Klebsiella pneumoniae gapA Glyceraldehyde-3-phosphate dehydrogenase

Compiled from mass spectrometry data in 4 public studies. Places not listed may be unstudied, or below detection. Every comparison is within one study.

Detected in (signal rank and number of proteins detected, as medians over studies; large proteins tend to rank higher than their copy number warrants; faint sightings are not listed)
* cultured cells [rank 4 of 1700 (3 studies, 3 to 220)]
* macrophages (Mus musculus with Klebsiella pneumoniae) [rank 3000 of 6400 (1 study)]
* macrophages (Mus musculus with Cryptococcus neoformans with Klebsiella pneumoniae) [rank 3000 of 5800 (1 study)]